**ACTN1 Alpha-actinin-1 in Gallus gallus [P05094]**

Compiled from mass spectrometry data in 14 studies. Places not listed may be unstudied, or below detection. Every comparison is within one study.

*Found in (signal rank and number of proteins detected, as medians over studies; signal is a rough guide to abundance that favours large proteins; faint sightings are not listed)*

- DF-1 cells — no. 26 of 2800 (1 study)
- embryonic fibroblasts — no. 30 of 2300 (1 study)
- DF-1 cells (Gallus gallus with Infectious bursal disease virus) — no. 64 of 2900 (1 study)
- bursa of Fabricius (Gallus gallus with Reticuloendotheliosis virus) — no. 150 of 5600 (1 study)
- DT40 cells — no. 140 of 5100 (2 studies, 130 to 160)
- chondrogenic micromass culture — no. 210 of 5900 (1 study)
- breast muscle — no. 160 of 840 (2 studies, 80 to 240)
- midbrain — no. 530 of 5800 (1 study)
- brain — no. 620 of 6300 (1 study)
- upper beak epithelium — no. 430 of 1500 (1 study)
- liver — no. 910 of 5300 (1 study)
- egg tooth — no. 510 of 1400 (1 study)
- skeletal muscle — no. 520 of 1000 (1 study)

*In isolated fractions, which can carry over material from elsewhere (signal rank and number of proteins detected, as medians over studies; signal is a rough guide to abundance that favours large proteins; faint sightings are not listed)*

- pectoralis major muscle, sarcoplasmic reticulum — no. 490 of 1700 (1 study)
- DT40 cells, chromatin — no. 1100 of 4200 (1 study)

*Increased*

- day 15 vs day 1 of chondrogenic culture, in chondrogenic micromass cultures from chicken embryonic limb bud chondroprogenitor cells: 4.6-fold (n=3)
- day 6 vs day 1 of chondrogenic culture, in chondrogenic micromass cultures from chicken embryonic limb bud chondroprogenitor cells: 3.4-fold (n=3)

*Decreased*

- chicken type I interferon (6 h) vs mock, in SILAC-labelled chicken DF-1 fibroblast cells: 2-fold (n=2)